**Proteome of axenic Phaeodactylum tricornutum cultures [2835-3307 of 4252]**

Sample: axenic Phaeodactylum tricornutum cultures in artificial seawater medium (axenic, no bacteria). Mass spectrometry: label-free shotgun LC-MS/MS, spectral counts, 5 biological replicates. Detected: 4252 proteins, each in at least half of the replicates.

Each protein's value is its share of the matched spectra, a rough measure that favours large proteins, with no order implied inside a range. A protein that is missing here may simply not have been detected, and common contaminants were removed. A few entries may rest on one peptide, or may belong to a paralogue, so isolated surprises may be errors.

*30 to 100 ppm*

| id | protein |
| --- | --- |
| 2746667994 | Ga0206392_0246 glyceraldehyde 3-phosphate dehydrogenase [uncultured Rhodobacteriaceae sp. PT6CLA] |
| 2746670228 | Ga0206392_2480 penicillin-binding protein 1C [uncultured Rhodobacteriaceae sp. PT6CLA] |
| ADH_1 | Alcohol dehydrogenase {ECO:0000313 |
| ADY18499.1 | NADH dehydrogenase subunit 6 (mitochondrion) |
| ADY18511.1 | ribosomal protein S10 (mitochondrion) |
| ADY18526.1 | ribosomal protein S3 (mitochondrion) |
| ADY18527.1 | ribosomal protein L16 (mitochondrion) |
| ADY18533.1 | NADH dehydrogenase subunit 5 (mitochondrion) |
| ALBINO3 | Predicted protein {ECO:0000313 |
| CRTISO1 | Carotenoid isomerase {ECO:0000313 |
| CUL1_2 | CULlin protein 4 {ECO:0000313 |
| DGAT2 | Predicted protein {ECO:0000313 |
| ELO6B_2 | Elongation of fatty acids protein {ECO:0000256 |
| FABZ_2 | 3R-hydroxyacyl- |
| FAO1 | Peroxisomal bifunctional enzyme {ECO:0000313 |
| FRE3 | Ferric reductase {ECO:0000313 |
| GPT1 | Glycerol-3-phosphate o-acyltransferase {ECO:0000313 |
| HDER1-2 | Predicted protein {ECO:0000313 |
| HELICASE_4 | Predicted protein {ECO:0000313 |
| HSP20 |  |
| KAS | 3-ketoacyl-CoA synthase {ECO:0000256 |
| NTT5 | Nucleotide transporter 5 {ECO:0000313 |
| PAP-FIBRILLIN-1 | Predicted protein {ECO:0000313 |
| Phatr3_draftJ1042.p1 | Predicted protein {ECO:0000313 |
| Phatr3_draftJ1331.p1 | Predicted protein {ECO:0000313 |
| Phatr3_draftJ1367.p1 | UMP-CMP kinase {ECO:0000256 |
| Phatr3_draftJ1396.p1 | Predicted protein {ECO:0000313 |
| Phatr3_draftJ1463.p1 | Predicted protein {ECO:0000313 |
| Phatr3_draftJ1656.p1 | Predicted protein {ECO:0000313 |
| Phatr3_draftJ1812.p1 | Predicted protein {ECO:0000313 |
| Phatr3_draftJ375.p1 |  |
| Phatr3_draftJ598.p1 | Predicted protein {ECO:0000313 |
| Phatr3_EG00186.p1 |  |
| Phatr3_EG00201.p1 |  |
| Phatr3_EG00257.p1 |  |
| Phatr3_EG00435.p1 |  |
| Phatr3_EG00503.p1 |  |
| Phatr3_EG00527.p1 |  |
| Phatr3_EG00704.p1 |  |
| Phatr3_EG00759.p1 |  |
| Phatr3_EG00851.p1 |  |
| Phatr3_EG00862.p1 |  |
| Phatr3_EG00952.p1 |  |
| Phatr3_EG01075.p1 |  |
| Phatr3_EG01162.p1 |  |
| Phatr3_EG01172.p1 |  |
| Phatr3_EG01206.p1 |  |
| Phatr3_EG01322.p1 |  |
| Phatr3_EG01347.p1 |  |
| Phatr3_EG01374.p1 |  |
| Phatr3_EG01420.p1 |  |
| Phatr3_EG01470.p1 |  |
| Phatr3_EG01543.p1 |  |
| Phatr3_EG01582.p1 |  |
| Phatr3_EG01594.p1 |  |
| Phatr3_EG01640.p1 |  |
| Phatr3_EG01674.p1 |  |
| Phatr3_EG01916.p1 | Predicted protein {ECO:0000313 |
| Phatr3_EG01963.p1 |  |
| Phatr3_EG01991.p1 |  |
| Phatr3_EG02108.p1 | Predicted protein {ECO:0000313 |
| Phatr3_EG02201.p1 | Predicted protein {ECO:0000313 |
| Phatr3_EG02211.p1 | Predicted protein {ECO:0000313 |
| Phatr3_EG02215.p1 | Predicted protein {ECO:0000313 |
| Phatr3_EG02243.p1 | Predicted protein {ECO:0000313 |
| Phatr3_EG02252.p1 | Predicted protein {ECO:0000313 |
| Phatr3_EG02291.p1 | Predicted protein {ECO:0000313 |
| Phatr3_EG02300.p1 | Predicted protein {ECO:0000313 |
| Phatr3_EG02363.p1 | Glycerol-3-phosphate dehydrogenase |
| Phatr3_EG02379.p1 | Predicted protein {ECO:0000313 |
| Phatr3_EG02381.p1 | 3,4-dihydroxy-2-butanone 4-phosphate synthase {ECO:0000256 |
| Phatr3_EG02398.p1 | Predicted protein {ECO:0000313 |
| Phatr3_EG02427.p1 | Predicted protein {ECO:0000313 |
| Phatr3_EG02435.p1 | Predicted protein {ECO:0000313 |
| Phatr3_EG02461.p1 | Predicted protein {ECO:0000313 |
| Phatr3_EG02463.p1 | Predicted protein {ECO:0000313 |
| Phatr3_EG02471.p1 | Predicted protein {ECO:0000313 |
| Phatr3_EG02495.p1 |  |
| Phatr3_EG02500.p1 | Predicted protein {ECO:0000313 |
| Phatr3_EG02501.p1 | Predicted protein {ECO:0000313 |
| Phatr3_EG02525.p1 | Monogalactosyldiacylglycerol synthase {ECO:0000313 |
| Phatr3_EG02549.p1 | Predicted protein {ECO:0000313 |
| Phatr3_EG02569.p1 | Predicted protein {ECO:0000313 |
| Phatr3_EG02646.p1 | Predicted protein {ECO:0000313 |
| Phatr3_J10054.p1 | Predicted protein {ECO:0000313 |
| Phatr3_J10122.p1 | Predicted protein {ECO:0000313 |
| Phatr3_J10299.p1 | Predicted protein {ECO:0000313 |
| Phatr3_J10398.p1 | Uridine kinase {ECO:0000256 |
| Phatr3_J10458.p1 | Predicted protein {ECO:0000313 |
| Phatr3_J107.p1 |  |
| Phatr3_J11273.p1 |  |
| Phatr3_J11318.p1 | Predicted protein {ECO:0000313 |
| Phatr3_J11368.p1 |  |
| Phatr3_J11462.p1 | Predicted protein {ECO:0000313 |
| Phatr3_J11811.p1 | Enoyl-coa hydratase {ECO:0000313 |
| Phatr3_J11843.p1 | Predicted protein {ECO:0000313 |
| Phatr3_J11866.p1 | Predicted protein {ECO:0000313 |
| Phatr3_J12113.p1 | Predicted protein {ECO:0000313 |
| Phatr3_J12161.p1 | Predicted protein {ECO:0000313 |
| Phatr3_J12309.p1 | Predicted protein {ECO:0000313 |
| Phatr3_J12420.p1 | Long-chain acyl-CoA synthetase 2 {ECO:0000313 |
| Phatr3_J12729.p1 | Predicted protein {ECO:0000313 |
| Phatr3_J12740.p1 | Predicted protein {ECO:0000313 |
| Phatr3_J12810.p1 | Predicted protein {ECO:0000313 |
| Phatr3_J12877.p1 | Predicted protein {ECO:0000313 |
| Phatr3_J13001.p1 | Predicted protein {ECO:0000313 |
| Phatr3_J13125.p1 | Predicted protein {ECO:0000313 |
| Phatr3_J13205.p1 | Predicted protein {ECO:0000313 |
| Phatr3_J13237.p1 | Predicted protein {ECO:0000313 |
| Phatr3_J13395.p1 | Predicted protein {ECO:0000313 |
| Phatr3_J13520.p1 | Predicted protein {ECO:0000313 |
| Phatr3_J13664.p1 | tRNA-dihydrouridine(47) synthase |
| Phatr3_J13691.p1 | Predicted protein {ECO:0000313 |
| Phatr3_J13757.p1 | Predicted protein {ECO:0000313 |
| Phatr3_J13922.p1 | Predicted protein {ECO:0000313 |
| Phatr3_J13951.p1 | Glutamate dehydrogenase {ECO:0000256 |
| Phatr3_J14212.p1 | Predicted protein {ECO:0000313 |
| Phatr3_J14255.p1 | Predicted protein {ECO:0000313 |
| Phatr3_J14307.p1 | Predicted protein {ECO:0000313 |
| Phatr3_J14549.p1 | Predicted protein {ECO:0000313 |
| Phatr3_J14783.p1 | Predicted protein {ECO:0000313 |
| Phatr3_J14850.p1 |  |
| Phatr3_J14856.p1 |  |
| Phatr3_J14996.p1 | Predicted protein {ECO:0000313 |
| Phatr3_J15468.p1 | Predicted protein {ECO:0000313 |
| Phatr3_J15508.p1 | Predicted protein {ECO:0000313 |
| Phatr3_J15516.p1 | Predicted protein {ECO:0000313 |
| Phatr3_J16008.p1 | Predicted protein {ECO:0000313 |
| Phatr3_J16036.p1 | Predicted protein {ECO:0000313 |
| Phatr3_J16283.p1 |  |
| Phatr3_J16357.p1 | Predicted protein {ECO:0000313 |
| Phatr3_J16421.p1 | Predicted protein {ECO:0000313 |
| Phatr3_J16725.p1 | Predicted protein {ECO:0000313 |
| Phatr3_J16807.p1 | Predicted protein {ECO:0000313 |
| Phatr3_J1719.p1 | Predicted protein {ECO:0000313 |
| Phatr3_J17885.p1 | Predicted protein {ECO:0000313 |
| Phatr3_J17936.p1 | Predicted protein {ECO:0000313 |
| Phatr3_J18067.p1 |  |
| Phatr3_J1840.p1 | Predicted protein {ECO:0000313 |
| Phatr3_J18481.p1 |  |
| Phatr3_J1859.p1 | Predicted protein {ECO:0000313 |
| Phatr3_J18859.p1 | 60S ribosomal protein L36 {ECO:0000256 |
| Phatr3_J20026.p1 |  |
| Phatr3_J20318.p1 | Predicted protein {ECO:0000313 |
| Phatr3_J2037.p1 | Predicted protein {ECO:0000313 |
| Phatr3_J20460.p1 | Predicted protein {ECO:0000313 |
| Phatr3_J20833.p1 | Predicted protein {ECO:0000313 |
| Phatr3_J21006.p1 | Predicted protein {ECO:0000313 |
| Phatr3_J21350.p1 | Succinyl-CoA:3-ketoacid-coenzyme A transferase {ECO:0000256 |
| Phatr3_J21388.p1 | Predicted protein {ECO:0000313 |
| Phatr3_J21557.p1 | Predicted protein {ECO:0000313 |
| Phatr3_J21982.p1 |  |
| Phatr3_J21983.p1 | Predicted protein {ECO:0000313 |
| Phatr3_J23694.p1 | Predicted protein {ECO:0000313 |
| Phatr3_J23865.p1 | Predicted protein {ECO:0000313 |
| Phatr3_J24120.p1 |  |
| Phatr3_J24439.p1 | Predicted protein {ECO:0000313 |
| Phatr3_J24922.p1 | Predicted protein {ECO:0000313 |
| Phatr3_J25422.p1 | Predicted protein {ECO:0000313 |
| Phatr3_J25739.p1 | Predicted protein {ECO:0000313 |
| Phatr3_J26029.p1 | Predicted protein {ECO:0000313 |
| Phatr3_J26061.p1 |  |
| Phatr3_J26387.p1 | Predicted protein {ECO:0000313 |
| Phatr3_J26750.p1 | Predicted protein {ECO:0000313 |
| Phatr3_J27077.p1 |  |
| Phatr3_J27082.p1 | Predicted protein {ECO:0000313 |
| Phatr3_J27286.p1 |  |
| Phatr3_J27447.p1 | Predicted protein {ECO:0000313 |
| Phatr3_J28009.p1 | Predicted protein {ECO:0000313 |
| Phatr3_J29223.p1 | Predicted protein {ECO:0000313 |
| Phatr3_J29958.p1 | Predicted protein {ECO:0000313 |
| Phatr3_J30140.p1 | Predicted protein {ECO:0000313 |
| Phatr3_J30154.p1 | Predicted protein {ECO:0000313 |
| Phatr3_J30160.p1 | Predicted protein {ECO:0000313 |
| Phatr3_J30461.p1 | Predicted protein {ECO:0000313 |
| Phatr3_J30786.p1 | Xylose isomerase {ECO:0000256 |
| Phatr3_J31741.p1 | Predicted protein {ECO:0000313 |
| Phatr3_J32191.p1 | Predicted protein {ECO:0000313 |
| Phatr3_J32218.p1 | Predicted protein {ECO:0000313 |
| Phatr3_J32285.p1 | Predicted protein {ECO:0000313 |
| Phatr3_J32390.p1 | Predicted protein {ECO:0000313 |
| Phatr3_J32532.p1 | Predicted protein {ECO:0000313 |
| Phatr3_J33007.p1 | Predicted protein {ECO:0000313 |
| Phatr3_J33189.p1 | Predicted protein {ECO:0000313 |
| Phatr3_J33540.p1 | Predicted protein {ECO:0000313 |
| Phatr3_J33622.p1 | Predicted protein {ECO:0000313 |
| Phatr3_J33631.p1 | Predicted protein {ECO:0000313 |
| Phatr3_J33731.p1 | Predicted protein {ECO:0000313 |
| Phatr3_J33756.p1 | Predicted protein {ECO:0000313 |
| Phatr3_J33776.p1 | Predicted protein {ECO:0000313 |
| Phatr3_J33952.p1 | Predicted protein {ECO:0000313 |
| Phatr3_J33969.p1 |  |
| Phatr3_J34514.p1 | Predicted protein {ECO:0000313 |
| Phatr3_J34746.p1 | Predicted protein {ECO:0000313 |
| Phatr3_J34908.p1 | Predicted protein {ECO:0000313 |
| Phatr3_J34991.p1 | Predicted protein {ECO:0000313 |
| Phatr3_J35064.p1 | Predicted protein {ECO:0000313 |
| Phatr3_J35461.p1 | Predicted protein {ECO:0000313 |
| Phatr3_J35508.p1 | Predicted protein {ECO:0000313 |
| Phatr3_J35592.p1 | Predicted protein {ECO:0000313 |
| Phatr3_J35623.p1 | Predicted protein {ECO:0000313 |
| Phatr3_J35659.p1 | Predicted protein {ECO:0000313 |
| Phatr3_J35669.p1 | Predicted protein {ECO:0000313 |
| Phatr3_J35734.p1 | Predicted protein {ECO:0000313 |
| Phatr3_J35810.p1 | Predicted protein {ECO:0000313 |
| Phatr3_J35858.p1 | Predicted protein {ECO:0000313 |
| Phatr3_J35974.p1 | Predicted protein {ECO:0000313 |
| Phatr3_J36098.p1 | Predicted protein {ECO:0000313 |
| Phatr3_J36434.p1 | Predicted protein {ECO:0000313 |
| Phatr3_J36435.p1 | Predicted protein {ECO:0000313 |
| Phatr3_J36529.p1 | Predicted protein {ECO:0000313 |
| Phatr3_J36801.p1 | Predicted protein {ECO:0000313 |
| Phatr3_J36880.p1 | Predicted protein {ECO:0000313 |
| Phatr3_J36903.p1 | Predicted protein {ECO:0000313 |
| Phatr3_J3692.p1 | Predicted protein {ECO:0000313 |
| Phatr3_J37133.p1 |  |
| Phatr3_J37492.p1 | Predicted protein {ECO:0000313 |
| Phatr3_J37681.p1 | Predicted protein {ECO:0000313 |
| Phatr3_J38192.p1 | Predicted protein {ECO:0000313 |
| Phatr3_J38209.p1 | Predicted protein {ECO:0000313 |
| Phatr3_J38227.p1 | Predicted protein {ECO:0000313 |
| Phatr3_J38794.p1 | Predicted protein {ECO:0000313 |
| Phatr3_J39015.p1 | Predicted protein {ECO:0000313 |
| Phatr3_J39357.p1 | Predicted protein {ECO:0000313 |
| Phatr3_J39430.p1 | Predicted protein {ECO:0000313 |
| Phatr3_J39635.p1 | Predicted protein {ECO:0000313 |
| Phatr3_J40079.p1 | Predicted protein {ECO:0000313 |
| Phatr3_J40111.p1 | Predicted protein {ECO:0000313 |
| Phatr3_J40659.p1 | Predicted protein {ECO:0000313 |
| Phatr3_J40891.p1 | Predicted protein {ECO:0000313 |
| Phatr3_J41029.p1 | Predicted protein {ECO:0000313 |
| Phatr3_J41125.p1 | Predicted protein {ECO:0000313 |
| Phatr3_J41173.p1 | Predicted protein {ECO:0000313 |
| Phatr3_J41349.p1 | Predicted protein {ECO:0000313 |
| Phatr3_J41541.p1 | Predicted protein {ECO:0000313 |
| Phatr3_J41667.p1 | Autophagy-related protein 3 {ECO:0000256 |
| Phatr3_J41785.p1 | Predicted protein {ECO:0000313 |
| Phatr3_J41875.p1 |  |
| Phatr3_J42169.p1 | Serine/threonine-protein phosphatase {ECO:0000256 |
| Phatr3_J42440.p1 | Predicted protein {ECO:0000313 |
| Phatr3_J42441.p1 |  |
| Phatr3_J42483.p1 | Predicted protein {ECO:0000313 |
| Phatr3_J42593.p1 | Predicted protein {ECO:0000313 |
| Phatr3_J42646.p1 | Predicted protein {ECO:0000313 |
| Phatr3_J42654.p1 | Predicted protein {ECO:0000313 |
| Phatr3_J42749.p1 | Predicted protein {ECO:0000313 |
| Phatr3_J42768.p1 | Predicted protein {ECO:0000313 |
| Phatr3_J42851.p1 | Predicted protein {ECO:0000313 |
| Phatr3_J42897.p1 | Predicted protein {ECO:0000313 |
| Phatr3_J42907.p1 | Acyl-coenzyme A dehydrogenase {ECO:0000313 |
| Phatr3_J42913.p1 |  |
| Phatr3_J43105.p1 | Predicted protein {ECO:0000313 |
| Phatr3_J43144.p1 | Predicted protein {ECO:0000313 |
| Phatr3_J43175.p1 | Predicted protein {ECO:0000313 |
| Phatr3_J43179.p1 | Predicted protein {ECO:0000313 |
| Phatr3_J43234.p1 | Predicted protein {ECO:0000313 |
| Phatr3_J43300.p1 | Predicted protein {ECO:0000313 |
| Phatr3_J43311.p1 | Predicted protein {ECO:0000313 |
| Phatr3_J43315.p1 | Predicted protein {ECO:0000313 |
| Phatr3_J43370.p1 | Predicted protein {ECO:0000313 |
| Phatr3_J43398.p1 | Predicted protein {ECO:0000313 |
| Phatr3_J43438.p1 | Predicted protein {ECO:0000313 |
| Phatr3_J43463.p1 | Predicted protein {ECO:0000313 |
| Phatr3_J43480.p1 | Predicted protein {ECO:0000313 |
| Phatr3_J43498.p1 | Predicted protein {ECO:0000313 |
| Phatr3_J43639.p1 | Predicted protein {ECO:0000313 |
| Phatr3_J43641.p1 | Predicted protein {ECO:0000313 |
| Phatr3_J43730.p1 | Predicted protein {ECO:0000313 |
| Phatr3_J43887.p1 | Predicted protein {ECO:0000313 |
| Phatr3_J43917.p1 | Predicted protein {ECO:0000313 |
| Phatr3_J43940.p1 | Predicted protein {ECO:0000313 |
| Phatr3_J43957.p1 | Predicted protein {ECO:0000313 |
| Phatr3_J43994.p1 | Predicted protein {ECO:0000313 |
| Phatr3_J43996.p1 | Predicted protein {ECO:0000313 |
| Phatr3_J44041.p1 |  |
| Phatr3_J44151.p1 |  |
| Phatr3_J44153.p1 | Predicted protein {ECO:0000313 |
| Phatr3_J44172.p1 | Predicted protein {ECO:0000313 |
| Phatr3_J44174.p1 | 5'-Nucleotidase or metallophosphoesterase {ECO:0000313 |
| Phatr3_J44178.p1 | Predicted protein {ECO:0000313 |
| Phatr3_J44222.p1 | Enhanced disease susceptibility 5-like protein {ECO:0000313 |
| Phatr3_J44223.p1 | Predicted protein {ECO:0000313 |
| Phatr3_J44232.p1 | ATP-dependent Clp protease proteolytic subunit {ECO:0000256 |
| Phatr3_J44234.p1 | Predicted protein {ECO:0000313 |
| Phatr3_J44273.p1 | Predicted protein {ECO:0000313 |
| Phatr3_J44279.p1 | Predicted protein {ECO:0000313 |
| Phatr3_J44287.p1 | Predicted protein {ECO:0000313 |
| Phatr3_J44301.p1 | Predicted protein {ECO:0000313 |
| Phatr3_J44315.p1 | Predicted protein {ECO:0000313 |
| Phatr3_J44340.p1 | Predicted protein {ECO:0000313 |
| Phatr3_J44344.p1 | Predicted protein {ECO:0000313 |
| Phatr3_J44347.p1 | Predicted protein {ECO:0000313 |
| Phatr3_J44391.p1 | Predicted protein {ECO:0000313 |
| Phatr3_J44400.p1 | Predicted protein {ECO:0000313 |
| Phatr3_J44417.p1 | Predicted protein {ECO:0000313 |
| Phatr3_J44507.p1 | Predicted protein {ECO:0000313 |
| Phatr3_J44521.p1 | Predicted protein {ECO:0000313 |
| Phatr3_J44591.p1 | Predicted protein {ECO:0000313 |
| Phatr3_J44592.p1 | Predicted protein {ECO:0000313 |
| Phatr3_J44646.p1 | Predicted protein {ECO:0000313 |
| Phatr3_J44715.p1 | Predicted protein {ECO:0000313 |
| Phatr3_J44776.p1 | Predicted protein {ECO:0000313 |
| Phatr3_J44782.p1 | Predicted protein {ECO:0000313 |
| Phatr3_J44797.p1 | Predicted protein {ECO:0000313 |
| Phatr3_J44829.p1 | Predicted protein {ECO:0000313 |
| Phatr3_J44863.p1 | Predicted protein {ECO:0000313 |
| Phatr3_J44868.p1 | Predicted protein {ECO:0000313 |
| Phatr3_J44977.p1 | Predicted protein {ECO:0000313 |
| Phatr3_J44978.p1 | Predicted protein {ECO:0000313 |
| Phatr3_J45088.p1 | Predicted protein {ECO:0000313 |
| Phatr3_J45109.p1 | Predicted protein {ECO:0000313 |
| Phatr3_J45174.p1 | Predicted protein {ECO:0000313 |
| Phatr3_J45182.p1 | Predicted protein {ECO:0000313 |
| Phatr3_J45204.p1 | Predicted protein {ECO:0000313 |
| Phatr3_J45221.p1 | Predicted protein {ECO:0000313 |
| Phatr3_J45226.p1 | Predicted protein {ECO:0000313 |
| Phatr3_J45247.p1 | Predicted protein {ECO:0000313 |
| Phatr3_J45316.p1 | Predicted protein {ECO:0000313 |
| Phatr3_J45325.p1 | Predicted protein {ECO:0000313 |
| Phatr3_J45384.p1 | Predicted protein {ECO:0000313 |
| Phatr3_J45393.p1 | Predicted protein {ECO:0000313 |
| Phatr3_J45439.p1 | Predicted protein {ECO:0000313 |
| Phatr3_J45513.p1 | Predicted protein {ECO:0000313 |
| Phatr3_J45524.p1 | Predicted protein {ECO:0000313 |
| Phatr3_J45569.p1 | Predicted protein {ECO:0000313 |
| Phatr3_J45586.p1 | Predicted protein {ECO:0000313 |
| Phatr3_J45587.p1 | Predicted protein {ECO:0000313 |
| Phatr3_J45617.p1 | Predicted protein {ECO:0000313 |
| Phatr3_J45635.p1 | Predicted protein {ECO:0000313 |
| Phatr3_J45693.p1 | Predicted protein {ECO:0000313 |
| Phatr3_J45764.p1 | Predicted protein {ECO:0000313 |
| Phatr3_J45902.p1 | Predicted protein {ECO:0000313 |
| Phatr3_J4593.p1 | Predicted protein {ECO:0000313 |
| Phatr3_J45937.p1 | Predicted protein {ECO:0000313 |
| Phatr3_J45939.p1 | Predicted protein {ECO:0000313 |
| Phatr3_J46068.p1 | Predicted protein {ECO:0000313 |
| Phatr3_J46126.p1 | Predicted protein {ECO:0000313 |
| Phatr3_J46184.p1 | Predicted protein {ECO:0000313 |
| Phatr3_J46291.p1 | Predicted protein {ECO:0000313 |
| Phatr3_J46356.p1 |  |
| Phatr3_J46415.p1 | Predicted protein {ECO:0000313 |
| Phatr3_J46423.p1 | Predicted protein {ECO:0000313 |
| Phatr3_J46571.p1 |  |
| Phatr3_J46618.p1 | Predicted protein {ECO:0000313 |
| Phatr3_J46719.p1 | Predicted protein {ECO:0000313 |
| Phatr3_J46743.p1 | Predicted protein {ECO:0000313 |
| Phatr3_J46850.p1 | Predicted protein {ECO:0000313 |
| Phatr3_J46872.p1 | Predicted protein {ECO:0000313 |
| Phatr3_J46926.p1 | Predicted protein {ECO:0000313 |
| Phatr3_J46969.p1 | Predicted protein {ECO:0000313 |
| Phatr3_J47001.p1 | Predicted protein {ECO:0000313 |
| Phatr3_J47005.p1 | Predicted protein {ECO:0000313 |
| Phatr3_J47036.p1 | Predicted protein {ECO:0000313 |
| Phatr3_J47080.p1 | Predicted protein {ECO:0000313 |
| Phatr3_J47090.p1 | Predicted protein {ECO:0000313 |
| Phatr3_J47182.p1 | Predicted protein {ECO:0000313 |
| Phatr3_J47184.p1 | Predicted protein {ECO:0000313 |
| Phatr3_J47268.p1 | Predicted protein {ECO:0000313 |
| Phatr3_J47289.p1 | Predicted protein {ECO:0000313 |
| Phatr3_J47293.p1 | Predicted protein {ECO:0000313 |
| Phatr3_J47325.p1 | Predicted protein {ECO:0000313 |
| Phatr3_J47332.p1 | Predicted protein {ECO:0000313 |
| Phatr3_J47510.p1 | Predicted protein {ECO:0000313 |
| Phatr3_J47685.p1 | Predicted protein {ECO:0000313 |
| Phatr3_J47701.p1 |  |
| Phatr3_J47705.p1 | Predicted protein {ECO:0000313 |
| Phatr3_J47721.p1 | Predicted protein {ECO:0000313 |
| Phatr3_J47730.p1 | Predicted protein {ECO:0000313 |
| Phatr3_J47746.p1 | Predicted protein {ECO:0000313 |
| Phatr3_J47765.p1 | Predicted protein {ECO:0000313 |
| Phatr3_J47885.p1 | Predicted protein {ECO:0000313 |
| Phatr3_J48196.p1 | Predicted protein {ECO:0000313 |
| Phatr3_J48260.p1 | Predicted protein {ECO:0000313 |
| Phatr3_J48263.p1 | Predicted protein {ECO:0000313 |
| Phatr3_J48348.p1 | Predicted protein {ECO:0000313 |
| Phatr3_J48383.p1 | Predicted protein {ECO:0000313 |
| Phatr3_J48430.p1 | Predicted protein {ECO:0000313 |
| Phatr3_J48529.p1 | Predicted protein {ECO:0000313 |
| Phatr3_J48580.p1 | Predicted protein {ECO:0000313 |
| Phatr3_J48742.p1 | Predicted protein {ECO:0000313 |
| Phatr3_J48801.p1 | Predicted protein {ECO:0000313 |
| Phatr3_J48813.p1 | Predicted protein {ECO:0000313 |
| Phatr3_J48827.p1 | Predicted protein {ECO:0000313 |
| Phatr3_J48911.p1 | Predicted protein {ECO:0000313 |
| Phatr3_J48979.p1 | Predicted protein {ECO:0000313 |
| Phatr3_J48984.p1 | Predicted protein {ECO:0000313 |
| Phatr3_J49059.p1 | Proteinase inhibitor {ECO:0000313 |
| Phatr3_J49140.p1 | Predicted protein {ECO:0000313 |
| Phatr3_J49171.p1 |  |
| Phatr3_J49186.p1 | Predicted protein {ECO:0000313 |
| Phatr3_J49220.p1 | Predicted protein {ECO:0000313 |
| Phatr3_J49279.p1 | Predicted protein {ECO:0000313 |
| Phatr3_J49296.p1 | Predicted protein {ECO:0000313 |
| Phatr3_J49316.p1 | Predicted protein {ECO:0000313 |
| Phatr3_J49355.p1 | Predicted protein {ECO:0000313 |
| Phatr3_J49367.p1 | Predicted protein {ECO:0000313 |
| Phatr3_J49435.p1 | Predicted protein {ECO:0000313 |
| Phatr3_J49453.p1 | Predicted protein {ECO:0000313 |
| Phatr3_J49567.p1 | Predicted protein {ECO:0000313 |
| Phatr3_J49627.p1 | Predicted protein {ECO:0000313 |
| Phatr3_J49707.p1 | Predicted protein {ECO:0000313 |
| Phatr3_J49743.p1 | Predicted protein {ECO:0000313 |
| Phatr3_J49800.p1 | Histone deacetylase {ECO:0000256 |
| Phatr3_J49822.p1 | Predicted protein {ECO:0000313 |
| Phatr3_J49960.p1 | Predicted protein {ECO:0000313 |
| Phatr3_J49989.p1 | Predicted protein {ECO:0000313 |
| Phatr3_J50039.p1 | Predicted protein {ECO:0000313 |
| Phatr3_J50058.p1 | Predicted protein {ECO:0000313 |
| Phatr3_J50127.p1 | Predicted protein {ECO:0000313 |
| Phatr3_J50177.p1 | Predicted protein {ECO:0000313 |
| Phatr3_J50257.p1 | Predicted protein {ECO:0000313 |
| Phatr3_J50263.p1 | Predicted protein {ECO:0000313 |
| Phatr3_J50384.p1 | Predicted protein {ECO:0000313 |
| Phatr3_J50387.p1 | Predicted protein {ECO:0000313 |
| Phatr3_J50465.p1 | Predicted protein {ECO:0000313 |
| Phatr3_J50482.p1 | Predicted protein {ECO:0000313 |
| Phatr3_J50517.p1 | Predicted protein {ECO:0000313 |
| Phatr3_J50598.p1 | Predicted protein {ECO:0000313 |
| Phatr3_J50604.p1 |  |
| Phatr3_J50629.p1 | Predicted protein {ECO:0000313 |
| Phatr3_J50959.p1 | Predicted protein {ECO:0000313 |
| Phatr3_J52285.p1 | Cleavage and polyadenylation specific factor {ECO:0000313 |
| Phatr3_J52325.p1 | Predicted protein {ECO:0000313 |
| Phatr3_J5236.p1 | Predicted protein {ECO:0000313 |
| Phatr3_J54072.p1 |  |
| Phatr3_J54168.p1 | Predicted protein {ECO:0000313 |
| Phatr3_J54187.p1 | Predicted protein {ECO:0000313 |
| Phatr3_J54219.p1 |  |
| Phatr3_J54586.p1 | Putative uncharacterized protein {ECO:0000313 |
| Phatr3_J54789.p1 |  |
| Phatr3_J5491.p1 | Predicted protein {ECO:0000313 |
| Phatr3_J54920.p1 | Predicted protein {ECO:0000313 |
| Phatr3_J54973.p1 | Endo-1,3-beta-glucosidase {ECO:0000313 |
| Phatr3_J55073.p1 | Predicted protein {ECO:0000313 |
| Phatr3_J5512.p1 | Predicted protein {ECO:0000313 |
| Phatr3_J5588.p1 | Predicted protein {ECO:0000313 |
| Phatr3_J5738.p1 |  |
| Phatr3_J5904.p1 | Predicted protein {ECO:0000313 |
| Phatr3_J6277.p1 | Predicted protein {ECO:0000313 |
| Phatr3_J7525.p1 | Predicted protein {ECO:0000313 |
| Phatr3_J768.p1 |  |
| Phatr3_J7780.p1 | Predicted protein {ECO:0000313 |
| Phatr3_J7934.p1 | Predicted protein {ECO:0000313 |
| Phatr3_J7966.p1 | Predicted protein {ECO:0000313 |
| Phatr3_J8365.p1 | Predicted protein {ECO:0000313 |
| Phatr3_J8518.p1 | Predicted protein {ECO:0000313 |
| Phatr3_J8521.p1 | Predicted protein {ECO:0000313 |
| Phatr3_J859.p1 | Predicted protein {ECO:0000313 |
| Phatr3_J8663.p1 | Predicted protein {ECO:0000313 |
| Phatr3_J8996.p1 |  |
| Phatr3_J9161.p1 | Predicted protein {ECO:0000313 |
| Phatr3_J9259.p1 | Predicted protein {ECO:0000313 |
| Phatr3_J9277.p1 | Predicted protein {ECO:0000313 |
| Phatr3_J9319.p1 | Predicted protein {ECO:0000313 |
| Phatr3_J9321.p1 | Predicted protein {ECO:0000313 |
| Phatr3_J9612.p1 | Predicted protein {ECO:0000313 |
| Phatr3_J9619.p1 |  |
| Phatr3_J9794.p1 |  |
| Phatr3_J9890.p1 | Predicted protein {ECO:0000313 |
| Phatr3_J9912.p1 | Predicted protein {ECO:0000313 |
| PT-MAD1 | Mitotic spindle assembly checkpoint protein {ECO:0000313 |
| RAS1 | Predicted protein {ECO:0000313 |
| RBR | Predicted protein {ECO:0000313 |
| rpl35 | Large ribosomal subunit protein bL35c |
| rpoC1 | DNA-directed RNA polymerase subunit beta' |
| rps17 | Small ribosomal subunit protein uS17c |
| RPS19 | Predicted protein {ECO:0000313 |
| SAE2 | Sumo-activating enzyme 2 {ECO:0000313 |
| SAR1B | Predicted protein {ECO:0000313 |
| SSD1 | Succinate semialdehyde dehydrogenase {ECO:0000313 |
| TRD1 |  |
| UPL1 | Ubiquitin-protein ligase 1 {ECO:0000313 |
| ZEP2 | Precursor of protein zeaxanthin epoxidase-like protein {ECO:0000313 |